PF3D7_0207000 Merozoite surface protein 4 in Plasmodium falciparum

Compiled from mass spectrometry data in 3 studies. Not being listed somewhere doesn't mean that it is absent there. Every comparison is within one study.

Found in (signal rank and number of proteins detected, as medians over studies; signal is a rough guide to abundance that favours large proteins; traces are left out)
• gametocytes: no. 1700 of 4300 (1 study)
• cultured cells: no. 1700 of 3900 (2 studies, 1200 to 2200)
• asexual blood stage (Plasmodium falciparum with Homo sapiens): no. 2200 of 5900 (1 study)